Title: Whole-cell proteome of serum-starved human RD rhabdomyosarcoma cells (rows 1–288 of 10374)

RD is a human cell line derived from embryonal rhabdomyosarcoma, a childhood tumour of skeletal-muscle lineage. Cells were grown to about 80% confluence, kept 48 h without a medium change, serum-starved for 4 h and lysed without restimulation. Unenriched tryptic digests of the whole lysate were measured by label-free data-independent acquisition.

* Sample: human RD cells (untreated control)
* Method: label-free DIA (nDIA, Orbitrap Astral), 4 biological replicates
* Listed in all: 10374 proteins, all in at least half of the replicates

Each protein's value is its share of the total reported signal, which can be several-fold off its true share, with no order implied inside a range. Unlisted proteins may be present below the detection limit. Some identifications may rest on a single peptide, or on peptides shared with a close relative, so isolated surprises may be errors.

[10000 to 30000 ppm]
Actin, aortic smooth muscle (ACTA2); Actin, cytoplasmic 1 (ACTB); Elongation factor 1-alpha 1 (EEF1A1); Histone H4 (H4C1).

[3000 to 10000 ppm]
Glyceraldehyde-3-phosphate dehydrogenase (GAPDH); Histone H1.3 (H1-3); Histone H2A type 1-B/E (H2AC4/H2AC25); Histone H2B type F-S (H2BC12L); Histone H2B type 2-E (H2BC21); Heat shock protein HSP 90-beta (HSP90AB1); Pyruvate kinase PKM (PKM); Peptidyl-prolyl cis-trans isomerase A (PPIA); Ubiquitin-ribosomal protein eS31 fusion protein (RPS27A); Tubulin alpha-1B chain (TUBA1B); Tubulin beta-4B chain (TUBB4B); Thioredoxin (TXN); Vimentin (VIM); 14-3-3 protein zeta/delta (YWHAZ).

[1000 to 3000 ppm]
Actin, cytoplasmic 2 (ACTG1); Alpha-actinin-1 (ACTN1); Alpha-actinin-4 (ACTN4); Adenosylhomocysteinase (AHCY); Fructose-bisphosphate aldolase A (ALDOA); Fructose-bisphosphate aldolase C (ALDOC); Annexin A1 (ANXA1); Annexin A2 (ANXA2); Putative annexin A2-like protein (ANXA2P2); Annexin A5 (ANXA5); ATP synthase F(1) complex subunit alpha, mitochondrial (ATP5F1A); Calumenin (CALU); T-complex protein 1 subunit beta (CCT2); T-complex protein 1 subunit zeta (CCT6A); Cofilin-1 (CFL1); Chloride intracellular channel protein 1 (CLIC1); Clathrin heavy chain 1 (CLTC); Citrate synthase, mitochondrial (CS); Cysteine and glycine-rich protein 1 (CSRP1); Probable ATP-dependent RNA helicase DDX5 (DDX5); Elongation factor 1-beta (EEF1B2); Elongation factor 1-delta (EEF1D); Elongation factor 1-gamma (EEF1G); Elongation factor 2 (EEF2); Eukaryotic initiation factor 4A-I (EIF4A1); Eukaryotic initiation factor 4A-II (EIF4A2).
Eukaryotic translation initiation factor 5A-1 (EIF5A); Alpha-enolase (ENO1); Beta-enolase (ENO3); Filamin-C (FLNC); Fascin (FSCN1); Histone H1.2 (H1-2); Histone H1.4 (H1-4); Histone H1.5 (H1-5); Histone H2A.Z (H2AZ1/H2AZ2); Histone H3.1 (H3C1); Heterogeneous nuclear ribonucleoprotein A1 (HNRNPA1); Heterogeneous nuclear ribonucleoproteins A2/B1 (HNRNPA2B1); Heterogeneous nuclear ribonucleoproteins C1/C2 (HNRNPC); Heterogeneous nuclear ribonucleoprotein C-like 3 (HNRNPCL3/HNRNPCL4); Heterogeneous nuclear ribonucleoprotein K (HNRNPK); Heterogeneous nuclear ribonucleoprotein M (HNRNPM); Heterogeneous nuclear ribonucleoprotein U (HNRNPU); Heat shock protein HSP 90-alpha (HSP90AA1); Endoplasmin (HSP90B1); Heat shock 70 kDa protein 1A (HSPA1A/HSPA1B); Endoplasmic reticulum chaperone BiP (HSPA5); Heat shock cognate 71 kDa protein (HSPA8); Heat shock protein beta-1 (HSPB1); 60 kDa heat shock protein, mitochondrial (HSPD1); 10 kDa heat shock protein, mitochondrial (HSPE1); Keratin, type I cytoskeletal 19 (KRT19).
L-lactate dehydrogenase A chain (LDHA); L-lactate dehydrogenase B chain (LDHB); Malate dehydrogenase, mitochondrial (MDH2); Macrophage migration inhibitory factor (MIF); Myosin light chain 6B (MYL6B); Myosin-IIIb (MYO3B); Nucleolin (NCL); Nucleoside diphosphate kinase B (NME2); Nucleophosmin (NPM1); Polyadenylate-binding protein 1 (PABPC1); Poly(rC)-binding protein 1 (PCBP1); Phosphatidylethanolamine-binding protein 1 (PEBP1); Profilin-1 (PFN1); Phosphoglycerate mutase 1 (PGAM1); Phosphoglycerate kinase 1 (PGK1); Prohibitin-2 (PHB2); Peptidyl-prolyl cis-trans isomerase B (PPIB); Peroxiredoxin-1 (PRDX1); Thioredoxin-dependent peroxide reductase, mitochondrial (PRDX3); Peroxiredoxin-6 (PRDX6); Ras-related protein Rab-1B (RAB1B); Small ribosomal subunit protein RACK1 (RACK1); GTP-binding nuclear protein Ran (RAN); Radixin (RDX); Large ribosomal subunit protein uL11 (RPL12); Large ribosomal subunit protein eL13 (RPL13).
Large ribosomal subunit protein eL15 (RPL15); Large ribosomal subunit protein uL22 (RPL17); Large ribosomal subunit protein eL18 (RPL18); Large ribosomal subunit protein eL19 (RPL19); Large ribosomal subunit protein uL15 (RPL27A); Large ribosomal subunit protein eL31 (RPL31); Large ribosomal subunit protein uL4 (RPL4); Large ribosomal subunit protein eL6 (RPL6); Large ribosomal subunit protein uL30 (RPL7); Large ribosomal subunit protein eL8 (RPL7A); Large ribosomal subunit protein uL10 (RPLP0); Large ribosomal subunit protein P2 (RPLP2); Small ribosomal subunit protein uS15 (RPS13); Small ribosomal subunit protein uS11 (RPS14); Small ribosomal subunit protein uS9 (RPS16); Small ribosomal subunit protein eS25 (RPS25); Small ribosomal subunit protein uS3 (RPS3); Small ribosomal subunit protein eS4, X isoform (RPS4X); Small ribosomal subunit protein eS7 (RPS7); Small ribosomal subunit protein eS8 (RPS8); Small ribosomal subunit protein uS2 (RPSA); Protein S100-A11 (S100A11); Protein S100-A13 (S100A13); Protein SETSIP (SETSIP); ADP/ATP translocase 2 (SLC25A5); Lupus La protein (SSB).
Hsc70-interacting protein (ST13); Small ubiquitin-related modifier 2 (SUMO2); TATA-binding protein-associated factor 2N (TAF15); Transgelin-2 (TAGLN2); Lamina-associated polypeptide 2, isoform alpha (TMPO); Triosephosphate isomerase (TPI1); Tropomyosin alpha-4 chain (TPM4); Heat shock protein 75 kDa, mitochondrial (TRAP1); Tubulin beta chain (TUBB); Tubulin beta-2A chain (TUBB2A); Transitional endoplasmic reticulum ATPase (VCP); Non-selective voltage-gated ion channel VDAC1 (VDAC1); Non-selective voltage-gated ion channel VDAC2 (VDAC2); 14-3-3 protein beta/alpha (YWHAB); 14-3-3 protein epsilon (YWHAE); 14-3-3 protein theta (YWHAQ).

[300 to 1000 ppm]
Low molecular weight phosphotyrosine protein phosphatase (ACP1); Neuroblast differentiation-associated protein AHNAK (AHNAK); Acidic leucine-rich nuclear phosphoprotein 32 family member A (ANP32A); Annexin A6 (ANXA6); DNA repair nuclease/redox regulator APEX1 (APEX1); ADP-ribosylation factor 4 (ARF4); Rho GDP-dissociation inhibitor 1 (ARHGDIA); Actin-related protein 2/3 complex subunit 4 (ARPC4); Bifunctional purine biosynthesis protein ATIC (ATIC); ATP synthase F(1) complex subunit beta, mitochondrial (ATP5F1B); Calmodulin-1 (CALM1/CALM2/CALM3); Calmodulin-like protein 3 (CALML3); Calreticulin (CALR); Cullin-associated NEDD8-dissociated protein 1 (CAND1); Calnexin (CANX); Adenylyl cyclase-associated protein 1 (CAP1); F-actin-capping protein subunit alpha-1 (CAPZA1); T-complex protein 1 subunit gamma (CCT3); T-complex protein 1 subunit delta (CCT4); T-complex protein 1 subunit theta (CCT8); Cysteine-rich protein 2 (CRIP2); Exportin-2 (CSE1L); Cystatin-B (CSTB).
Cathepsin D (CTSD); Dolichyl-diphosphooligosaccharide--protein glycosyltransferase 48 kDa subunit (DDOST); ATP-dependent RNA helicase DDX39A (DDX39A); ATP-dependent RNA helicase DDX3Y (DDX3Y); ATP-dependent RNA helicase A (DHX9); 116 kDa U5 small nuclear ribonucleoprotein component (EFTUD2); Eukaryotic translation initiation factor 6 (EIF6); Endoplasmic reticulum resident protein 29 (ERP29); Fatty acid synthase (FASN); Filamin-A (FLNA); Neutral alpha-glucosidase AB (GANAB); Rab GDP dissociation inhibitor beta (GDI2); Lactoylglutathione lyase (GLO1); Glutaredoxin-3 (GLRX3); Guanine nucleotide-binding protein G(i) subunit alpha-1 (GNAI1); Glucose-6-phosphate isomerase (GPI); Glutathione S-transferase P (GSTP1); Histone H3-7 (H3-7); High mobility group protein HMGI-C (HMGA2); High mobility group protein B1 (HMGB1); High mobility group protein B3 (HMGB3); Heterogeneous nuclear ribonucleoprotein A3 (HNRNPA3); Heterogeneous nuclear ribonucleoprotein D0 (HNRNPD).
Heterogeneous nuclear ribonucleoprotein D-like (HNRNPDL); Heterogeneous nuclear ribonucleoprotein H (HNRNPH1); Stress-70 protein, mitochondrial (HSPA9); Interleukin enhancer-binding factor 2 (ILF2); Far upstream element-binding protein 2 (KHSRP); Plastin-2 (LCP1); Galectin-1 (LGALS1); Prelamin-A/C (LMNA); Leucine-rich repeat-containing protein 59 (LRRC59); Myristoylated alanine-rich C-kinase substrate (MARCKS); S-adenosylmethionine synthase isoform type-2 (MAT2A); Matrin-3 (MATR3); Malate dehydrogenase, cytoplasmic (MDH1); Cytochrome c oxidase subunit 2 (MT-CO2); Myosin-10 (MYH10); Myosin-9 (MYH9); Myosin light polypeptide 6 (MYL6); Nucleosome assembly protein 1-like 1 (NAP1L1); Nucleoside diphosphate kinase A (NME1); Obg-like ATPase 1 (OLA1); Protein disulfide-isomerase (P4HB); Proliferation-associated protein 2G4 (PA2G4); Bifunctional phosphoribosylaminoimidazole carboxylase/phosphoribosylaminoimidazole succinocarboxamide synthetase (PAICS).
Parkinson disease protein 7 (PARK7); Poly(rC)-binding protein 2 (PCBP2); Protein disulfide-isomerase A3 (PDIA3); Protein disulfide-isomerase A4 (PDIA4); Protein disulfide-isomerase A6 (PDIA6); 6-phosphogluconate dehydrogenase, decarboxylating (PGD); Prohibitin 1 (PHB1); D-3-phosphoglycerate dehydrogenase (PHGDH); Inorganic pyrophosphatase (PPA1); Peroxiredoxin-2 (PRDX2); Peroxiredoxin-5, mitochondrial (PRDX5); Glucosidase 2 subunit beta (PRKCSH); Phosphoserine aminotransferase (PSAT1); Proteasome subunit alpha type-4 (PSMA4); Proteasome subunit alpha-type 8 (PSMA8); Polypyrimidine tract-binding protein 1 (PTBP1); Prothymosin alpha (PTMA); Ras-related protein Rab-7a (RAB7A); Reticulocalbin-1 (RCN1); Large ribosomal subunit protein uL16 (RPL10); Large ribosomal subunit protein uL1 (RPL10A); Large ribosomal subunit protein uL5 (RPL11); Large ribosomal subunit protein uL13 (RPL13A).
Large ribosomal subunit protein eL14 (RPL14); Large ribosomal subunit protein eL20 (RPL18A); Large ribosomal subunit protein eL21 (RPL21); Large ribosomal subunit protein eL22 (RPL22); Large ribosomal subunit protein uL23 (RPL23A); Large ribosomal subunit protein eL24 (RPL24); Large ribosomal subunit protein uL24 (RPL26); Large ribosomal subunit protein eL27 (RPL27); Large ribosomal subunit protein eL29 (RPL29); Large ribosomal subunit protein uL29 (RPL35); Large ribosomal subunit protein eL33 (RPL35A); Large ribosomal subunit protein eL38 (RPL38); Large ribosomal subunit protein uL18 (RPL5); Large ribosomal subunit protein uL2 (RPL8); Large ribosomal subunit protein uL6 (RPL9); Large ribosomal subunit protein P1 (RPLP1); Dolichyl-diphosphooligosaccharide--protein glycosyltransferase subunit 1 (RPN1); Small ribosomal subunit protein uS17 (RPS11); Small ribosomal subunit protein eS12 (RPS12); Small ribosomal subunit protein uS8 (RPS15A); Small ribosomal subunit protein uS13 (RPS18); Small ribosomal subunit protein eS19 (RPS19); Small ribosomal subunit protein uS5 (RPS2).
Small ribosomal subunit protein uS10 (RPS20); Small ribosomal subunit protein eS28 (RPS28); Small ribosomal subunit protein uS7 (RPS5); Small ribosomal subunit protein eS6 (RPS6); Small ribosomal subunit protein uS4 (RPS9); Protein S100-A10 (S100A10); Protein S100-A6 (S100A6); Septin-9 (SEPTIN9); Serpin H1 (SERPINH1); Splicing factor, proline- and glutamine-rich (SFPQ); Solute carrier family 25 member 3 (SLC25A3); ADP/ATP translocase 3 (SLC25A6); Small nuclear ribonucleoprotein Sm D2 (SNRPD2); Superoxide dismutase [Cu-Zn] (SOD1); Serine/arginine-rich splicing factor 1 (SRSF1); Serine/arginine-rich splicing factor 7 (SRSF7); Stress-induced-phosphoprotein 1 (STIP1); Stathmin (STMN1); Transaldolase (TALDO1); T-complex protein 1 subunit alpha (TCP1); Thymosin beta-10 (TMSB10); Tropomyosin alpha-3 chain (TPM3); Tubulin beta-2B chain (TUBB2B).
Tubulin beta-6 chain (TUBB6); Elongation factor Tu, mitochondrial (TUFM); Thioredoxin domain-containing protein 5 (TXNDC5); Ubiquitin-like modifier-activating enzyme 1 (UBA1); Ubiquitin carboxyl-terminal hydrolase isozyme L1 (UCHL1); Vinculin (VCL); Non-selective voltage-gated ion channel VDAC3 (VDAC3); WD repeat-containing protein 1 (WDR1); X-ray repair cross-complementing protein 5 (XRCC5); X-ray repair cross-complementing protein 6 (XRCC6); Y-box-binding protein 1 (YBX1); 14-3-3 protein gamma (YWHAG).

Beta-enolase, the muscle isoform, sits close to alpha-enolase among the abundant glycolytic enzymes, which fits the myogenic origin of the line. Smooth-muscle actin and vimentin are also prominent, alongside histones, tubulins and translation factors.